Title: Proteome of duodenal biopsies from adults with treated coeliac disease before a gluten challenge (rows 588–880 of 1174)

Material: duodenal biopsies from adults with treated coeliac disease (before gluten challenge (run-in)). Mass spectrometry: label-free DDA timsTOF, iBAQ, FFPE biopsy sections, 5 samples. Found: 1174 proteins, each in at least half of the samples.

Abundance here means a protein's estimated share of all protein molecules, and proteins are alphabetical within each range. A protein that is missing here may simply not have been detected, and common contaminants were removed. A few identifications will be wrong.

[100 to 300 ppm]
• ACAT1 (Acetyl-CoA acetyltransferase, mitochondrial) [P24752]
• ACO1 (Cytoplasmic aconitate hydratase) [P21399]
• AHNAK (Neuroblast differentiation-associated protein AHNAK) [Q09666]
• ALYREF (THO complex subunit 4) [Q86V81]
• APMAP (Adipocyte plasma membrane-associated protein) [Q9HDC9]
• ASL (Argininosuccinate lyase) [P04424]
• ATP2A2 (Sarcoplasmic/endoplasmic reticulum calcium ATPase 2) [P16615]
• BLVRA (Biliverdin reductase A) [P53004]
• CA2 (Carbonic anhydrase 2) [P00918]
• CAPN1 (Calpain-1 catalytic subunit) [P07384]
• CAPZA2 (F-actin-capping protein subunit alpha-2) [P47755]
• CCT3 (T-complex protein 1 subunit gamma) [P49368]
• CCT5 (T-complex protein 1 subunit epsilon) [P48643]
• CCT6A (T-complex protein 1 subunit zeta) [P40227]
• CCT8 (T-complex protein 1 subunit theta) [P50990]
• CLINT1 (Clathrin interactor 1) [Q14677]
• CLU (Clusterin) [P10909]
• COL18A1 (Collagen alpha-1(XVIII) chain) [P39060]
• COPA (Coatomer subunit alpha) [P53621]
• COPB2 (Coatomer subunit beta') [P35606]
• COX6A1 (Cytochrome c oxidase subunit 6A1, mitochondrial) [P12074]
• CPPED1 (Serine/threonine-protein phosphatase CPPED1) [Q9BRF8]
• CRYL1 (Lambda-crystallin homolog) [Q9Y2S2]
• CTNND1 (Catenin delta-1) [O60716]
• CYB5B (Cytochrome b5 type B) [O43169]
• CYC1 (Cytochrome c1, heme protein, mitochondrial) [P08574]
• DDAH1 (N(G),N(G)-dimethylarginine dimethylaminohydrolase 1) [O94760]
• DHRS11 (Dehydrogenase/reductase SDR family member 11) [Q6UWP2]
• DHRS4 (Dehydrogenase/reductase SDR family member 4) [Q9BTZ2]
• DNAJB11 (DnaJ homolog subfamily B member 11) [Q9UBS4]
• DNPH1 (5-hydroxymethyl-dUMP N-hydrolase) [O43598]
• DSG2 (Desmoglein-2) [Q14126]
• DYNC1LI1 (Cytoplasmic dynein 1 light intermediate chain 1) [Q9Y6G9]
• EHD4 (EH domain-containing protein 4) [Q9H223]
• EIF3B (Eukaryotic translation initiation factor 3 subunit B) [P55884]
• EIF4A3 (Eukaryotic initiation factor 4A-III) [P38919]
• EML4 (Echinoderm microtubule-associated protein-like 4) [Q9HC35]
• EPB41L3 (Band 4.1-like protein 3) [Q9Y2J2]
• EPN1 (Epsin-1) [Q9Y6I3]
• FCGRT (IgG receptor FcRn large subunit p51) [P55899]
• FERMT3 (Fermitin family homolog 3) [Q86UX7]
• FTH1 (Ferritin heavy chain) [P02794]
• G3BP1 (Ras GTPase-activating protein-binding protein 1) [Q13283]
• GALK1 (Galactokinase) [P51570]
• GLRX (Glutaredoxin-1) [P35754]
• GOT1 (Aspartate aminotransferase, cytoplasmic) [P17174]
• HADH (Hydroxyacyl-coenzyme A dehydrogenase, mitochondrial) [Q16836]
• HIBADH (3-hydroxyisobutyrate dehydrogenase, mitochondrial) [P31937]
• HIBCH (3-hydroxyisobutyryl-CoA hydrolase, mitochondrial) [Q6NVY1]
• HINT2 (Adenosine 5'-monophosphoramidase HINT2) [Q9BX68]
• HLA-DRB1 (HLA class II histocompatibility antigen, DRB1 beta chain) [P01911]
• HMGN1 (Non-histone chromosomal protein HMG-14) [P05114]
• HMOX1 (Heme oxygenase 1) [P09601]
• HNRNPH3 (Heterogeneous nuclear ribonucleoprotein H3) [P31942]
• IDH3A (Isocitrate dehydrogenase [NAD] subunit alpha, mitochondrial) [P50213]
• ILF3 (Interleukin enhancer-binding factor 3) [Q12906]
• IQGAP1 (Ras GTPase-activating-like protein IQGAP1) [P46940]
• LAD1 (Ladinin-1) [O00515]
• LAMP2 (Lysosome-associated membrane glycoprotein 2) [P13473]
• LDHB (L-lactate dehydrogenase B chain) [P07195]
• LGALS3BP (Galectin-3-binding protein) [Q08380]
• LIMA1 (LIM domain and actin-binding protein 1) [Q9UHB6]
• LMAN2 (Vesicular integral-membrane protein VIP36) [Q12907]
• LRPPRC (Leucine-rich PPR motif-containing protein, mitochondrial) [P42704]
• LRRC47 (Leucine-rich repeat-containing protein 47) [Q8N1G4]
• LTA4H (Leukotriene A-4 hydrolase) [P09960]
• MAP7 (Ensconsin) [Q14244]
• MAPK3 (Mitogen-activated protein kinase 3) [P27361]
• MAT2A (S-adenosylmethionine synthase isoform type-2) [P31153]
• MTHFD1 (C-1-tetrahydrofolate synthase, cytoplasmic) [P11586]
• NARS1 (Asparagine--tRNA ligase, cytoplasmic) [O43776]
• NCL (Nucleolin) [P19338]
• NDUFA4 (Cytochrome c oxidase subunit NDUFA4) [O00483]
• NDUFS1 (NADH-ubiquinone oxidoreductase 75 kDa subunit, mitochondrial) [P28331]
• NDUFV1 (NADH dehydrogenase [ubiquinone] flavoprotein 1, mitochondrial) [P49821]
• NONO (Non-POU domain-containing octamer-binding protein) [Q15233]
• PABPC1/PABPC3 (Polyadenylate-binding protein 1) [P11940]
• PARP1 (Poly [ADP-ribose] polymerase 1) [P09874]
• PCBP2/PCBP3 (Poly(rC)-binding protein 2) [Q15366]
• PDAP1 (28 kDa heat- and acid-stable phosphoprotein) [Q13442]
• PDLIM5 (PDZ and LIM domain protein 5) [Q96HC4]
• PDLIM7 (PDZ and LIM domain protein 7) [Q9NR12]
• PGM1 (Phosphoglucomutase-1) [P36871]
• PLIN3 (Perilipin-3) [O60664]
• PLS1 (Plastin-1) [Q14651]
• PPP1CB (Serine/threonine-protein phosphatase PP1-beta catalytic subunit) [P62140]
• PRKAR1A (cAMP-dependent protein kinase type I-alpha regulatory subunit) [P10644]
• PRKAR2A (cAMP-dependent protein kinase type II-alpha regulatory subunit) [P13861]
• PSMA5 (Proteasome subunit alpha type-5) [P28066]
• PSMA6 (Proteasome subunit alpha type-6) [P60900]
• PSMC3 (26S proteasome regulatory subunit 6A) [P17980]
• PSPC1 (Paraspeckle component 1) [Q8WXF1]
• RAB2A/RAB2B (Ras-related protein Rab-2A) [P61019]
• RAN (GTP-binding nuclear protein Ran) [P62826]
• RBM39 (RNA-binding protein 39) [Q14498]
• RHOA/RHOC (Transforming protein RhoA) [P61586]
• RNH1 (Ribonuclease inhibitor) [P13489]
• RPS15A (Small ribosomal subunit protein uS8) [P62244]
• RPS23 (Small ribosomal subunit protein uS12) [P62266]
• RTCB (RNA-splicing ligase RtcB homolog) [Q9Y3I0]
• RUVBL1 (RuvB-like 1) [Q9Y265]
• SCAMP2 (Secretory carrier-associated membrane protein 2) [O15127]
• SH3BGRL (Adapter SH3BGRL) [O75368]
• SLC4A1 (Band 3 anion transport protein) [P02730]
• SOD2 (Superoxide dismutase [Mn], mitochondrial) [P04179]
• STT3A (Dolichyl-diphosphooligosaccharide--protein glycosyltransferase subunit STT3A) [P46977]
• SYNPO2 (Synaptopodin-2) [Q9UMS6]
• TBCA (Tubulin-specific chaperone A) [O75347]
• TPD52L2 (Tumor protein D54) [O43399]
• TUBA1A/TUBA3C/TUBA3D/… (Tubulin alpha-1A chain) [Q71U36]
• TUBB2A/TUBB2B (Tubulin beta-2A chain) [Q13885]
• U2AF2 (Splicing factor U2AF 65 kDa subunit) [P26368]
• UGT1A10 (UDP-glucuronosyltransferase 1A10) [Q9HAW8]
• VAPB (Vesicle-associated membrane protein-associated protein B/C) [O95292]
• ZYX (Zyxin) [Q15942]

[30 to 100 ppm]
• ACTR1A (Alpha-centractin) [P61163]
• ADD3 (Gamma-adducin) [Q9UEY8]
• ADH4 (All-trans-retinol dehydrogenase [NAD(+)] ADH4) [P08319]
• AHCYL1/AHCYL2 (S-adenosylhomocysteine hydrolase-like protein 1) [O43865]
• AIMP2 (Aminoacyl tRNA synthase complex-interacting multifunctional protein 2) [Q13155]
• AK1 (Adenylate kinase isoenzyme 1) [P00568]
• AK2 (Adenylate kinase 2, mitochondrial) [P54819]
• ALDH18A1 (Delta-1-pyrroline-5-carboxylate synthase) [P54886]
• ANXA7 (Annexin A7) [P20073]
• APCS (Serum amyloid P-component) [P02743]
• APEH (Acylamino-acid-releasing enzyme) [P13798]
• APEX1 (DNA repair nuclease/redox regulator APEX1) [P27695]
• ARFIP1 (Arfaptin-1) [P53367]
• ARHGAP1 (Rho GTPase-activating protein 1) [Q07960]
• ATIC (Bifunctional purine biosynthesis protein ATIC) [P31939]
• ATP6V1H (V-type proton ATPase subunit H) [Q9UI12]
• BUB3 (Mitotic checkpoint protein BUB3) [O43684]
• C3 (Complement C3) [P01024]
• CAB39 (Calcium-binding protein 39) [Q9Y376]
• CAMK2D (Calcium/calmodulin-dependent protein kinase type II subunit delta) [Q13557]
• CAND1 (Cullin-associated NEDD8-dissociated protein 1) [Q86VP6]
• CCDC47 (PAT complex subunit CCDC47) [Q96A33]
• CD44 (CD44 antigen) [P16070]
• CDC42 (Cell division control protein 42 homolog) [P60953]
• CDH1 (Cadherin-1) [P12830]
• CDV3 (Protein CDV3 homolog) [Q9UKY7]
• CMBL (Carboxymethylenebutenolidase homolog) [Q96DG6]
• COASY (Bifunctional coenzyme A synthase) [Q13057]
• COL12A1 (Collagen alpha-1(XII) chain) [Q99715]
• COPB1 (Coatomer subunit beta) [P53618]
• CORO1B (Coronin-1B) [Q9BR76]
• COX6B1 (Cytochrome c oxidase subunit 6B1) [P14854]
• CRYZ (Quinone oxidoreductase) [Q08257]
• CTSZ (Cathepsin Z) [Q9UBR2]
• CYFIP1/CYFIP2 (Cytoplasmic FMR1-interacting protein 1) [Q7L576]
• DARS1 (Aspartate--tRNA ligase, cytoplasmic) [P14868]
• DCTN1 (Dynactin subunit 1) [Q14203]
• DCXR (L-xylulose reductase) [Q7Z4W1]
• DHX15 (ATP-dependent RNA helicase DHX15) [O43143]
• DNAJB1 (DnaJ homolog subfamily B member 1) [P25685]
• DNPEP (Aspartyl aminopeptidase) [Q9ULA0]
• DSP (Desmoplakin) [P15924]
• DYNC1H1 (Cytoplasmic dynein 1 heavy chain 1) [Q14204]
• DYNC1LI2 (Cytoplasmic dynein 1 light intermediate chain 2) [O43237]
• EEF1E1 (Eukaryotic translation elongation factor 1 epsilon-1) [O43324]
• EHD1 (EH domain-containing protein 1) [Q9H4M9]
• EIF2S2 (Eukaryotic translation initiation factor 2 subunit 2) [P20042]
• EIF3C/EIF3CL (Eukaryotic translation initiation factor 3 subunit C) [Q99613]
• EIF3D (Eukaryotic translation initiation factor 3 subunit D) [O15371]
• EIF3L (Eukaryotic translation initiation factor 3 subunit L) [Q9Y262]
• ENTPD5 (Nucleoside diphosphate phosphatase ENTPD5) [O75356]
• EPB41L2 (Band 4.1-like protein 2) [O43491]
• ERAP1 (Endoplasmic reticulum aminopeptidase 1) [Q9NZ08]
• ESYT1 (Extended synaptotagmin-1) [Q9BSJ8]
• FAM234A (Protein FAM234A) [Q9H0X4]
• FCGBP (IgGFc-binding protein) [Q9Y6R7]
• FEN1 (Flap endonuclease 1) [P39748]
• FGG (Fibrinogen gamma chain) [P02679]
• G6PD (Glucose-6-phosphate 1-dehydrogenase) [P11413]
• GDA (Guanine deaminase) [Q9Y2T3]
• GMDS (GDP-mannose 4,6 dehydratase) [O60547]
• GNA11/GNA14 (Guanine nucleotide-binding protein subunit alpha-11) [P29992]
• GOT2 (Aspartate aminotransferase, mitochondrial) [P00505]
• GPD1 (Glycerol-3-phosphate dehydrogenase [NAD(+)], cytoplasmic) [P21695]
• GRHPR (Glyoxylate reductase/hydroxypyruvate reductase) [Q9UBQ7]
• GSR (Glutathione reductase, mitochondrial) [P00390]
• HDHD3 (Haloacid dehalogenase-like hydrolase domain-containing protein 3) [Q9BSH5]
• HKDC1 (Hexokinase HKDC1) [Q2TB90]
• HNRNPUL2 (Heterogeneous nuclear ribonucleoprotein U-like protein 2) [Q1KMD3]
• HP (Haptoglobin) [P00738]
• IDH3B (Isocitrate dehydrogenase [NAD] subunit beta, mitochondrial) [O43837]
• IMPDH2 (Inosine-5'-monophosphate dehydrogenase 2) [P12268]
• INF2 (Inverted formin-2) [Q27J81]
• JUP (Junction plakoglobin) [P14923]
• KARS1 (Lysine--tRNA ligase) [Q15046]
• KLC4 (Kinesin light chain 4) [Q9NSK0]
• KPNB1 (Importin subunit beta-1) [Q14974]
• LCT (Lactase/phlorizin hydrolase) [P09848]
• LEMD2 (LEM domain-containing protein 2) [Q8NC56]
• LETM1 (Mitochondrial proton/calcium exchanger protein) [O95202]
• LMAN1 (Protein ERGIC-53) [P49257]
• LPP (Lipoma-preferred partner) [Q93052]
• LRRC59 (Leucine-rich repeat-containing protein 59) [Q96AG4]
• LSP1 (Lymphocyte-specific protein 1) [P33241]
• MAOB (Amine oxidase [flavin-containing] B) [P27338]
• MAPK1 (Mitogen-activated protein kinase 1) [P28482]
• MAPRE1 (Microtubule-associated protein RP/EB family member 1) [Q15691]
• MATR3 (Matrin-3) [P43243]
• MCAM (Cell surface glycoprotein MUC18) [P43121]
• MEP1B (Meprin A subunit beta) [Q16820]
• MISP3 (Uncharacterized protein MISP3) [Q96FF7]
• MOGAT2 (2-acylglycerol O-acyltransferase 2) [Q3SYC2]
• MOGS (Mannosyl-oligosaccharide glucosidase) [Q13724]
• MT-ND4 (NADH-ubiquinone oxidoreductase chain 4) [P03905]
• MUC2 (Mucin-2) [Q02817]
• MYO6 (Unconventional myosin-VI) [Q9UM54]
• NANS (N-acetylneuraminate-9-phosphate synthase) [Q9NR45]
• NCLN (BOS complex subunit NCLN) [Q969V3]
• NDUFA10 (NADH dehydrogenase [ubiquinone] 1 alpha subcomplex subunit 10, mitochondrial) [O95299]
• NDUFS2 (NADH dehydrogenase [ubiquinone] iron-sulfur protein 2, mitochondrial) [O75306]
• NHERF2 (Na(+)/H(+) exchange regulatory cofactor NHE-RF2) [Q15599]
• NID1 (Nidogen-1) [P14543]
• NID2 (Nidogen-2) [Q14112]
• NIPSNAP1 (Protein NipSnap homolog 1) [Q9BPW8]
• NPEPPS (Puromycin-sensitive aminopeptidase) [P55786]
• NSFL1C (NSFL1 cofactor p47) [Q9UNZ2]
• NUCB2 (Nucleobindin-2) [P80303]
• OTUB1 (Ubiquitin thioesterase OTUB1) [Q96FW1]
• OXSR1 (Serine/threonine-protein kinase OSR1) [O95747]
• PACSIN2 (Protein kinase C and casein kinase substrate in neurons protein 2) [Q9UNF0]
• PAFAH1B1 (Platelet-activating factor acetylhydrolase IB subunit beta) [P43034]
• PAWR (PRKC apoptosis WT1 regulator protein) [Q96IZ0]
• PCCB (Propionyl-CoA carboxylase beta chain, mitochondrial) [P05166]
• PCSK1N (ProSAAS) [Q9UHG2]
• PDCD4 (Programmed cell death protein 4) [Q53EL6]
• PDHB (Pyruvate dehydrogenase E1 component subunit beta, mitochondrial) [P11177]
• PDXDC1 (Pyridoxal-dependent decarboxylase domain-containing protein 1) [Q6P996]
• PFKL (ATP-dependent 6-phosphofructokinase, liver type) [P17858]
• PICALM (Phosphatidylinositol-binding clathrin assembly protein) [Q13492]
• PLCB3 (1-phosphatidylinositol 4,5-bisphosphate phosphodiesterase beta-3) [Q01970]
• POR (NADPH--cytochrome P450 reductase) [P16435]
• PPP3CA/PPP3CB/PPP3CC (Protein phosphatase 3 catalytic subunit alpha) [Q08209]
• PREP (Prolyl endopeptidase) [P48147]
• PSMA2 (Proteasome subunit alpha type-2) [P25787]
• PSMB8 (Proteasome subunit beta type-8) [P28062]
• PSMB9 (Proteasome subunit beta type-9) [P28065]
• PSMC1 (26S proteasome regulatory subunit 4) [P62191]
• PSMD2 (26S proteasome non-ATPase regulatory subunit 2) [Q13200]
• PSMD5 (26S proteasome non-ATPase regulatory subunit 5) [Q5IFJ8]
• QARS1 (Glutamine--tRNA ligase) [P47897]
• RAB14 (Ras-related protein Rab-14) [P61106]
• RAB21 (Ras-related protein Rab-21) [Q9UL25]
• RAB8B (Ras-related protein Rab-8B) [Q92930]
• RCN1 (Reticulocalbin-1) [Q15293]
• RPL27A (Large ribosomal subunit protein uL15) [P46776]
• SACM1L (Phosphatidylinositol-3-phosphatase SAC1) [Q9NTJ5]
• SARS1 (Serine--tRNA ligase, cytoplasmic) [P49591]
• SCFD1 (Sec1 family domain-containing protein 1) [Q8WVM8]
• SEC31A (Protein transport protein Sec31A) [O94979]
• SELENBP1 (Methanethiol oxidase) [Q13228]
• SEPTIN11 (Septin-11) [Q9NVA2]
• SEPTIN9 (Septin-9) [Q9UHD8]
• SERPINA1 (Alpha-1-antitrypsin) [P01009]
• SF3B2 (Splicing factor 3B subunit 2) [Q13435]
• SFXN3 (Sideroflexin-3) [Q9BWM7]
• SH3GLB1 (Endophilin-B1) [Q9Y371]
• SLC2A5 (Solute carrier family 2, facilitated glucose transporter member 5) [P22732]
• SLMAP (Sarcolemmal membrane-associated protein) [Q14BN4]
• SNAP23 (Synaptosomal-associated protein 23) [O00161]
• SNCG (Gamma-synuclein) [O76070]
• SNX2 (Sorting nexin-2) [O60749]
• SNX3 (Sorting nexin-3) [O60493]
• SNX4 (Sorting nexin-4) [O95219]
• SNX5 (Sorting nexin-5) [Q9Y5X3]
• SQOR (Sulfide:quinone oxidoreductase, mitochondrial) [Q9Y6N5]
• SRSF4/SRSF6 (Serine/arginine-rich splicing factor 4) [Q08170]
• SRSF5 (Serine/arginine-rich splicing factor 5) [Q13243]
• SRSF9 (Serine/arginine-rich splicing factor 9) [Q13242]
• STAT1 (Signal transducer and activator of transcription 1-alpha/beta) [P42224]
• SYNCRIP (Heterogeneous nuclear ribonucleoprotein Q) [O60506]
• TALDO1 (Transaldolase) [P37837]
• TARDBP (TAR DNA-binding protein 43) [Q13148]
• THRAP3 (Thyroid hormone receptor-associated protein 3) [Q9Y2W1]
• THY1 (Thy-1 membrane glycoprotein) [P04216]
• TMED4 (Transmembrane emp24 domain-containing protein 4) [Q7Z7H5]
• TMOD3 (Tropomodulin-3) [Q9NYL9]
• TMPRSS15 (Enteropeptidase) [P98073]
• TNXB (Tenascin-X) [P22105]
• TRAP1 (Heat shock protein 75 kDa, mitochondrial) [Q12931]
• TRIM28 (Transcription intermediary factor 1-beta) [Q13263]
• TTC38 (Tetratricopeptide repeat protein 38) [Q5R3I4]
• UBQLN1/UBQLN4 (Ubiquilin-1) [Q9UMX0]
• UFL1 (E3 UFM1-protein ligase 1) [O94874]
• UGGT1 (UDP-glucose:glycoprotein glucosyltransferase 1) [Q9NYU2]
• VAPA (Vesicle-associated membrane protein-associated protein A) [Q9P0L0]
• VASP (Vasodilator-stimulated phosphoprotein) [P50552]
• VDAC2 (Non-selective voltage-gated ion channel VDAC2) [P45880]
• WARS1 (Tryptophan--tRNA ligase, cytoplasmic) [P23381]